# mRpL55 (Large ribosomal subunit protein mL55) in Drosophila melanogaster

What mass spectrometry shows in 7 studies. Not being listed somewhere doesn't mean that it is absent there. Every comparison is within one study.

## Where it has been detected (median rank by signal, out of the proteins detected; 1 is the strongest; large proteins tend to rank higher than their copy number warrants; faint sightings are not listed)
flight muscle — rank 1200 of 2200 (1 study)
whole body — rank 2800 of 5100 (2 studies, 1900 to 3700)
testis — rank 3300 of 5700 (1 study)
prepupa — rank 4500 of 6900 (1 study)

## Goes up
heterozygous atg2 mutation vs mtDNA mutator alone [whole third instar Drosophila melanogaster larvae]: 1.6x (n=4)

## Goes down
P. entomophila infection (16 h) vs uninfected [dissected guts of adult male Drosophila melanogaster]: 1.6x (n=5)
P. entomophila infection (16 h) vs uninfected [dissected guts of adult female Drosophila melanogaster]: 1.5x (n=5)
POLγ exonuclease-deficient mtDNA mutator vs tamas wild-type control [whole third instar Drosophila melanogaster larvae]: 1.7x (n=4)